Afg2a – ATPase family gene 2 protein homolog A, Mus musculus

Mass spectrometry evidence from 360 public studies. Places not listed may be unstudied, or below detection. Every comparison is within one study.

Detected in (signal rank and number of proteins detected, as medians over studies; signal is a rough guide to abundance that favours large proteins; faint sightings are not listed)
spermatocytes  rank 78 of 7000 (1 study)
spermatogonia  rank 140 of 5900 (2 studies, 130 to 150)
femur  rank 160 of 6200 (1 study)
forearm bone  rank 160 of 6400 (1 study)
γδT17 cells  rank 180 of 6100 (1 study)
pelvis  rank 190 of 6100 (1 study)
calvaria  rank 190 of 4600 (1 study)
AML12 cells  rank 210 of 5600 (2 studies, 100 to 320)
embryonic cerebral cortex  rank 250 of 6200 (2 studies, 150 to 350)
marginal zone B cells  rank 290 of 4900 (1 study)
splenic marginal zone B cells  rank 290 of 4900 (1 study)
ovary  rank 380 of 7900 (1 study)
astrocytes  rank 350 of 6200 (1 study)
calvarial osteoblasts  rank 330 of 4800 (1 study)
glomeruli  rank 510 of 9700 (1 study)
nucleus pulposus  rank 350 of 4300 (1 study)
Hoxb8 progenitor cells  rank 390 of 4800 (1 study)
3T3-L1 adipocytes  rank 320 of 3000 (1 study)
activated CD4+ T cells  rank 400 of 4600 (2 studies, 340 to 470)
round spermatids  rank 470 of 6100 (2 studies, 120 to 820)
cortical cultures (Mus musculus with Human alphaherpesvirus 1)  rank 390 of 4100 (1 study)
cortical cultures  rank 430 of 4200 (1 study)
activated T cells  rank 360 of 2300 (1 study)
gastrocnemius muscle  rank 510 of 4700 (2 studies, 300 to 730)
fetal liver HSPCs  rank 470 of 3800 (1 study)
activated splenocytes  rank 560 of 5000 (1 study)
hepatocytes  rank 680 of 6600 (3 studies, 200 to 1400)
spinal cord macrophages  rank 780 of 8400 (1 study)
tenocytes  rank 720 of 6200 (1 study)
lymph node T cells  rank 780 of 7000 (1 study)
lung fibroblasts  rank 840 of 7100 (1 study)
Pfa1 cells  rank 640 of 4100 (1 study)
subcutaneous white adipose tissue  rank 860 of 7100 (2 studies, 700 to 1000)
preosteoclasts  rank 770 of 5600 (1 study)
pancreatic islets  rank 900 of 7200 (4 studies, 170 to 2500)
mammary tumor cells  rank 550 of 2700 (1 study)
bone marrow-derived dendritic cells  rank 610 of 3200 (1 study)
colon  rank 860 of 6100 (6 studies, 320 to 3100)
neocortex  rank 800 of 5100 (1 study)
Hoxb8-derived neutrophils  rank 720 of 3900 (1 study)
CGR8 cells  rank 900 of 6000 (1 study)
brown adipose tissue  rank 900 of 6000 (5 studies, 330 to 4000)
gonadal adipose tissue  rank 970 of 6400 (1 study)
large intestine  rank 1000 of 7300 (1 study)
testis  rank 950 of 5900 (7 studies, 810 to 1900)
head  rank 950 of 5800 (1 study)
RIL-175 cells  rank 540 of 1900 (1 study)
spleen  rank 1100 of 7500 (9 studies, middle half 810 to 2100)
thoracic aorta  rank 1100 of 7900 (1 study)
retinal progenitor cells  rank 880 of 4700 (1 study)
embryonic stem cells  rank 950 of 5000 (23 studies, middle half 820 to 1600)
gastruloids  rank 970 of 5000 (1 study)
microglia  rank 1100 of 6100 (6 studies, 300 to 2300)
NCU10K cells  rank 860 of 3600 (1 study)
preCFU-E bone marrow progenitors  rank 970 of 4400 (1 study)
natural killer cells  rank 990 of 4600 (1 study)
CD8+ T cells  rank 1200 of 6500 (15 studies, middle half 1000 to 2400)
LLC cells  rank 1100 of 5500 (1 study)
RAW264.7 cells (Mus musculus with Streptococcus suis)  rank 820 of 2800 (1 study)
left ventricle  rank 1100 of 5100 (2 studies, 410 to 1800)
MPC3 cells  rank 800 of 2500 (1 study)
Neuro-2a cells  rank 960 of 3500 (3 studies, 210 to 2000)
LM3 cells  rank 1200 of 5800 (1 study)
visceral adipose tissue  rank 1300 of 6300 (2 studies, 860 to 1700)
osteoclasts  rank 960 of 3400 (1 study)
lung  rank 1400 of 7700 (6 studies, 380 to 4600)
soleus muscle  rank 1200 of 4900 (4 studies, 430 to 1700)
cortex  rank 1100 of 4200 (1 study)
preMegE bone marrow progenitors  rank 1100 of 4200 (1 study)
Ba/F3 cells  rank 1200 of 4900 (3 studies, 1200 to 1300)
subcutaneous adipose tissue  rank 1400 of 6200 (2 studies, 1000 to 1800)
blastocyst  rank 1200 of 4400 (3 studies, 65 to 3100)
liver endothelial cells  rank 1200 of 4100 (1 study)
activated B cells  rank 1600 of 7800 (2 studies, 1500 to 1800)
AML cells  rank 1400 of 5600 (1 study)
iKras PDAC cells  rank 1300 of 5100 (1 study)
Th2 cells  rank 1600 of 7200 (1 study)
splenic red pulp macrophages  rank 1500 of 6400 (1 study)
pre-B cells  rank 1000 of 3000 (2 studies, 740 to 1300)
lung tumor-derived cells  rank 810 of 1800 (1 study)
rod photoreceptors  rank 630 of 1100 (1 study)
heart  rank 1400 of 4900 (10 studies, middle half 1100 to 2000)
small intestine  rank 1500 of 6000 (2 studies, 530 to 2500)
neural stem cells  rank 1300 of 4000 (3 studies, 340 to 2000)
Hoxb8-derived macrophages  rank 1300 of 4300 (1 study)
oocytes  rank 1200 of 3900 (3 studies, 360 to 2300)
kidney medullary cells  rank 1300 of 4200 (1 study)
bone marrow monocytes  rank 1300 of 4100 (1 study)
neural progenitor cells  rank 1400 of 4600 (2 studies, 740 to 2100)
B16-F10 cells  rank 1800 of 7400 (1 study)
liver  rank 1600 of 5700 (41 studies, middle half 530 to 2500)
pericytes  rank 1500 of 5000 (1 study)
E0771 cells  rank 1600 of 6000 (1 study)
blood progenitor cells  rank 1900 of 8300 (1 study)
immortalized macrophages  rank 1500 of 4900 (1 study)
intestine  rank 1900 of 7800 (2 studies, 940 to 2900)
bone marrow pro/pre-B cells  rank 1400 of 4200 (1 study)
stomach  rank 1900 of 7700 (3 studies, 920 to 4500)
cultured microglia  rank 1800 of 7000 (1 study)
cecum  rank 1400 of 4200 (1 study)
forebrain  rank 1900 of 7600 (1 study)
retina  rank 1600 of 5300 (6 studies, 160 to 5300)
cone photoreceptors  rank 760 of 1100 (1 study)
spleen B cells  rank 1800 of 5900 (2 studies, 1100 to 2400)
pluripotent stem cells  rank 1900 of 7000 (1 study)
Th17 cells  rank 1800 of 6000 (1 study)
reticulocytes  rank 1100 of 2000 (1 study)
CD4+ T cells  rank 2000 of 7100 (7 studies, 670 to 3700)
peritoneal mast cells  rank 1600 of 4700 (1 study)
spinal cord stem cell cultures  rank 1700 of 4900 (1 study)
peritoneal macrophages  rank 2000 of 6800 (1 study)
induced regulatory T cells  rank 1500 of 3800 (1 study)
bone marrow neutrophils  rank 1600 of 4100 (2 studies)
embryonic fibroblasts  rank 1900 of 5900 (20 studies, middle half 1100 to 2200)
B cells  rank 1700 of 4700 (2 studies, 1200 to 2200)
Hepa 1-6 cells  rank 2200 of 7800 (1 study)
naive CD8+ T cells  rank 1700 of 4700 (2 studies, 980 to 2400)
skin fibroblasts  rank 1800 of 5400 (1 study)
fibroblasts  rank 2000 of 6400 (2 studies, 1200 to 2900)
cortical neurons  rank 2000 of 6000 (5 studies, 480 to 3400)
cytotoxic T cells  rank 2200 of 6600 (5 studies, 1300 to 2600)
left atrium  rank 2000 of 5500 (1 study)
T cells  rank 2100 of 6100 (3 studies, 990 to 2800)
naive CD4+ T cells  rank 1700 of 3800 (3 studies, 1300 to 1800)
right ventricle  rank 2000 of 5100 (1 study)
MutuDC cells  rank 2200 of 6400 (1 study)
kidney  rank 2300 of 6600 (10 studies, middle half 1300 to 2900)
bEnd.3 cells  rank 2000 of 5300 (2 studies, 1200 to 2900)
peritoneal exudate cells  rank 1900 of 4700 (1 study)
mIMCD-3 cells  rank 2000 of 5100 (2 studies, 1300 to 2700)
colon epithelial cells  rank 2200 of 6200 (2 studies, 1600 to 2900)
spleen T cells  rank 1600 of 3300 (1 study)
immortalized bone marrow-derived macrophages  rank 2000 of 5100 (3 studies, 450 to 2600)
B16 cells  rank 2100 of 5600 (1 study)
hematopoietic progenitor cells  rank 2400 of 6600 (1 study)
somites  rank 2500 of 7500 (1 study)
embryo  rank 2200 of 5400 (2 studies, 840 to 3500)
liver sinusoidal endothelial cells  rank 2400 of 6500 (1 study)
pancreas  rank 2600 of 7400 (2 studies, 2200 to 3000)
primary myoblasts  rank 2100 of 5000 (2 studies, 1200 to 3000)
podocytes  rank 2600 of 7400 (1 study)
posterior presomitic mesoderm  rank 2600 of 7400 (1 study)
bone marrow  rank 2600 of 7600 (2 studies, 530 to 4800)
heart left ventricle  rank 2100 of 4600 (2 studies, 1300 to 2900)
BV-2 cells  rank 2400 of 6000 (3 studies, 910 to 3600)
right atrium  rank 2300 of 5500 (1 study)
anterior presomitic mesoderm  rank 2700 of 7500 (1 study)
glomerular endothelial cells  rank 2000 of 4000 (1 study)
spinal cord neural stem cells  rank 2300 of 5400 (1 study)
glomerulus  rank 2700 of 7200 (2 studies, 730 to 4700)
small intestine epithelium  rank 2200 of 4900 (1 study)
skeletal muscle  rank 2000 of 3800 (5 studies, 300 to 2500)
muscle stem cells  rank 2800 of 6900 (1 study)
full-grown oocytes  rank 1900 of 3200 (2 studies, 870 to 2900)
embryo head  rank 2900 of 7400 (1 study)
mast cells  rank 2800 of 6600 (1 study)
BMA3.1A7 cells  rank 2700 of 5500 (1 study)
striatum  rank 3300 of 8300 (2 studies, 1900 to 4700)
lung tumor  rank 2600 of 5000 (2 studies, 2500 to 2600)
intestinal organoids  rank 2600 of 5300 (2 studies, 1300 to 4000)
bone marrow-derived macrophages  rank 2900 of 6300 (6 studies, 290 to 4200)
lung neutrophils  rank 2400 of 4200 (1 study)
RAW264.7 cells  rank 2600 of 5300 (3 studies, 2200 to 3300)
small cell lung cancer cells  rank 2900 of 5700 (1 study)
C2C12 cells  rank 3000 of 6100 (2 studies, 2500 to 3400)
IMG microglial cells  rank 3400 of 7700 (2 studies, 3200 to 3600)
mini-oocytes  rank 3000 of 6000 (1 study)
neural retina  rank 3100 of 6200 (2 studies, 2600 to 3500)
MEF cells  rank 2800 of 5100 (1 study)
diaphragm  rank 3100 of 6100 (1 study)
KPK cells  rank 2400 of 3700 (1 study)
NIH-3T3 cells  rank 3000 of 5700 (3 studies, 1000 to 3200)
lung adenocarcinoma cells  rank 3000 of 5500 (1 study)
adipose tissue  rank 3400 of 6500 (1 study)
cancer-associated fibroblasts  rank 3200 of 5500 (1 study)
pancreatic cancer cells  rank 3600 of 7100 (1 study)
hepatoma cells  rank 4100 of 8600 (1 study)
intestinal epithelial cells  rank 3800 of 7300 (1 study)
cardiac outflow tract  rank 3600 of 6200 (1 study)
J774A.1 cells  rank 3700 of 5900 (1 study)
primary neurons  rank 4600 of 9200 (1 study)
ileum  rank 3900 of 6100 (1 study)
kidney tubules  rank 3900 of 6100 (2 studies, 3800 to 3900)
thymus  rank 4400 of 7800 (3 studies, 1400 to 5000)
distal colon  rank 4000 of 6000 (1 study)
proximal colon  rank 4100 of 5900 (1 study)
hippocampal neurons  rank 4700 of 7300 (2 studies, 4500 to 4900)
kidney glomerulus  rank 5500 of 8800 (1 study)
gonadal white adipocytes  rank 5200 of 7600 (1 study)
MIN6 cells  rank 5500 of 8300 (1 study)

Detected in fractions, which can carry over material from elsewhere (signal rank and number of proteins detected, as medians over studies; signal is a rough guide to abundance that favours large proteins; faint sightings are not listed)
retina, membranes  rank 290 of 4200 (1 study)
cortical cultures, culture medium  rank 300 of 2500 (1 study)
cortical cultures, culture medium (Mus musculus with Human alphaherpesvirus 1)  rank 310 of 2600 (1 study)
bone marrow, membranes  rank 560 of 8500 (1 study)
leptotene/zygotene spermatocytes, chromatin  rank 260 of 1700 (1 study)
bone marrow neutrophils, neutrophil extracellular traps  rank 430 of 4600 (1 study)
testis, 80S ribosomes  rank 300 of 1300 (1 study)
embryonic stem cells, mitotic chromosomes  rank 480 of 3100 (1 study)
bone marrow neutrophils, neutrophil extracellular traps (Mus musculus with SFTS virus)  rank 580 of 4200 (1 study)
iKras PDAC cells, OOPS organic phase  rank 560 of 2800 (1 study)
E0771 LM2 cells, plasma membrane  rank 650 of 3300 (1 study)
pachytene/diplotene/diakinesis spermatocytes, chromatin  rank 540 of 2000 (1 study)
mesothelial cells, cytosol  rank 840 of 4200 (1 study)
stem cells, chromatin  rank 980 of 4600 (1 study)
embryonic stem cells, cytosol  rank 910 of 3300 (1 study)
lung, nuclear extract  rank 1400 of 7400 (1 study)
pluripotent stem cells, chromatin  rank 1300 of 5600 (1 study)
cerebral cortex, cytosol  rank 1600 of 8200 (1 study)
small intestinal epithelial cells, cytosol  rank 1200 of 4900 (1 study)
embryonic stem cells, nucleus  rank 1200 of 4200 (1 study)
hippocampus, cytosol  rank 1900 of 7800 (1 study)
mesothelial cells, membranes  rank 1700 of 6000 (1 study)
bone marrow, cytoplasm  rank 2000 of 8000 (1 study)
liver, nuclear extract  rank 1800 of 6500 (1 study)
striatum, synaptosomes  rank 2100 of 7800 (1 study)
cerebral cortex, synaptosomes  rank 2300 of 8100 (1 study)
hippocampus, synaptosomes  rank 2300 of 8100 (1 study)

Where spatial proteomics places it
nucleus  liver

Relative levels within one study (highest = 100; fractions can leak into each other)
kidney 100, liver 98, brain 56
fractions of neural stem cells: cytosol 100, whole 75, nucleus 36

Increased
LPS + IL-4 stimulation vs naive, in primary B cells from mouse lymph nodes, activated in culture: 1.9-fold (n=3)
activated vs naive, in primary B cells from mouse lymph nodes: 2.8-fold (n=3)
LPS and IL-4 (24 h) vs naive, in CD19+ B cells sorted from lymph nodes of adult C57BL/6 mice: 1.9-fold (n=3)
anti-CD40 + IL-4 (40 h) vs naive, in B cells purified from lymph nodes of adult C57BL/6 mice: 1.7-fold (n=3)
anti-IgM (40 h) vs naive, in B cells purified from lymph nodes of adult C57BL/6 mice: 2.2-fold (n=3)
anti-IgM + anti-CD40 (40 h) vs naive, in B cells purified from lymph nodes of adult C57BL/6 mice: 2.2-fold (n=3)
anti-IgM + anti-CD40 + IL-4 (40 h) vs naive, in B cells purified from lymph nodes of adult C57BL/6 mice: 2.3-fold (n=3)
anti-IgM + IL-4 (40 h) vs naive, in B cells purified from lymph nodes of adult C57BL/6 mice: 2.2-fold (n=3)
CD3/CD28 stimulation for 48 h vs not stimulated, Foxk1 knockout, in CD8+ T cells from wild-type mice: 1.6-fold (n=4)
day 3 vs day 0 of reprogramming, CYLD-deficient, in mouse embryonic fibroblasts and early iPSC colonies during reprogramming with Yamanaka factors: 1.6-fold (n=3)
medium from Atg7 knockout adipocytes vs medium from wild type adipocytes, both on high-fat diet, in medium conditioned for 24 h by gonadal white adipose tissue adipocytes from high-fat-diet-fed mice: 2.2-fold (n=4)
heterozygous Chchd10 mutant knock-in vs wild type, in heart tissue of mice: 1.5-fold (n=4)
cardiac-specific Cox10 knockout vs wild type, in heart of young mice: 1.4-fold (n=5)
Pam3CSK4 priming then transfected lipid IVa vs untreated, in immortalized bone-marrow-derived macrophages from mice: 2.3-fold (n=3)
differentiated enterocyte-like state (Wnt inhibition with IWP-2) vs crypt-like state (Wnt stimulation with CHIR99021), in mini-gut organoids grown from mouse Lgr5+ intestinal stem cells in Matrigel: 1.7-fold (n=3)
differentiated (Wnt inhibition, IWP-2) vs crypt-like (Wnt stimulation, CHIR99021), in mini-gut organoids grown in Matrigel from mouse Lgr5+ intestinal stem cells: 1.7-fold (n=3)
30% caloric restriction vs ad libitum feeding, both with vehicle, in kidney of adult male C57Bl6 mice: quantified only in restriction + vehicle (n=5)
24 h activation with anti-CD3/CD28 vs resting, young mice, in naive CD4+ T cells purified from spleens of mice: 1.5-fold (n=3)
round spermatids vs late diplotene spermatocytes, in sorted male germ cells from mouse testis: 1.5-fold (n=3)
cold (5 °C) vs thermoneutral (30 °C), 3 weeks, in subcutaneous white adipose tissue of male C57BL/6J mice: 1.6-fold (n=5)

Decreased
4 weeks vs 1 week of age, in brain of C57BL/6J mice: 1.8-fold (n=9)
day 4 neutrophils vs day 0 progenitors, control cells, in neutrophils differentiated from mouse Hoxb8 cells for 4 days vs mouse Hoxb8 cell-derived progenitors, before differentiation: 1.6-fold (n=3)
postnatal day 5 vs day 2, in oocytes isolated from mouse ovaries: 3.4-fold (n=6)
early pachytene vs zygotene spermatocytes, in sorted male germ cells from mouse testis: 2-fold (n=3)

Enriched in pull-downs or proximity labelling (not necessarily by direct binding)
astrocyte TurboID pull-down vs tdTomato control pull-down, both LPS-injected, in streptavidin pull-downs of biotinylated proteins from cortex of adult mice with astrocyte-specific AAV expression: quantified only in TurboID LPS (n=3)
FLAG-Eif4a2 PTC pull-down vs empty FLAG vector, in anti-FLAG pull-downs from Eif4a2-knockout mouse embryonic stem cells: 3-fold (n=3)
anti-TPR IP vs control rabbit serum IP, in immunoprecipitates from wild-type E16.5 foetal testes of mice: 2.1-fold (n=3)
HDAC6 pull-down in wild-type vs HDAC6 knockout cells, both infected with influenza A virus, in anti-HDAC6 pull-downs from mouse fibroblast cells: 6.1-fold (n=3)
HRP-coated E. coli phagosome labeling vs unlabeled E. coli control, in phagosome lumen proximity-labeling pull-downs from immortalized mouse bone marrow-derived macrophages: quantified only in HRP E. coli (n=3)
HA-FLAG-CCNF pull-down vs HA-FLAG-TBC1D7 pull-down, in anti-HA pull-downs from mouse N2a cells stably expressing HA-FLAG-tagged proteins: 3-fold (n=3)

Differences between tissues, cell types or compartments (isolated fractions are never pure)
kidney vs brain, in Mus musculus: 1.7-fold higher (n=2)
kidney vs liver, ZT4, in Mus musculus nuclear extract: 1.9-fold lower (n=3)
liver vs brain, in Mus musculus: 1.7-fold higher (n=2)
lung vs liver, ZT7, in Mus musculus nuclear extract: 1.7-fold higher (n=3)
nucleus vs whole cell input, in mouse neural stem cells: 2.1-fold lower (n=4)
nucleus vs cytosol, in mouse neural stem cells: 2.8-fold lower (n=4)

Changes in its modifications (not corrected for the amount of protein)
S18 phosphorylation (Q3UMC0): compound 258 (2 h) vs vehicle (2 h), in muscle bundles of mice: 2.2-fold lower (n=5)
S18 phosphorylation (Q3UMC0): compound 258 (30 min) vs vehicle (30 min), in muscle bundles of mice: 2.2-fold lower (n=5)
S244 phosphorylation (Q3UMC0): insulin (100 nM, 10 min) vs no insulin, in control cells, in mouse 3T3-L1 adipocytes differentiated in culture: 4.8-fold higher (n=6)
S244 phosphorylation (Q3UMC0): insulin (100 nM, 10 min) vs no insulin, in dexamethasone-treated cells, in mouse 3T3-L1 adipocytes differentiated in culture: 4.3-fold higher (n=4)
S244 phosphorylation (Q3UMC0): insulin (100 nM, 10 min) vs no insulin, in TNF-treated cells, in mouse 3T3-L1 adipocytes differentiated in culture: 3.2-fold higher (n=4)
S244 phosphorylation (Q3UMC0): insulin (100 nM, 10 min) vs no insulin, in MPQ-treated cells, in mouse 3T3-L1 adipocytes differentiated in culture: 4.7-fold higher (n=4); this study has 5 more such comparisons
S244 phosphorylation (Q3UMC0): p38a deletion (4-hydroxytamoxifen) vs ethanol vehicle, in mouse mammary tumour cells with a conditional p38a (Mapk14) allele, SILAC-labelled cultures, phosphopeptide-enriched: 1.5-fold higher (n=7)
S273 phosphorylation (Q3UMC0): p38a deletion (4-hydroxytamoxifen) vs ethanol vehicle, in mouse mammary tumour cells with a conditional p38a (Mapk14) allele, SILAC-labelled cultures, phosphopeptide-enriched: 1.6-fold higher (n=7)
T271 and/or S273 phosphorylation (Q3UMC0): Ybx1 shRNA knockdown vs non-targeting shRNA, in mouse Ba/F3 pro-B cells expressing JAK2 V617F: 1.7-fold higher (n=4)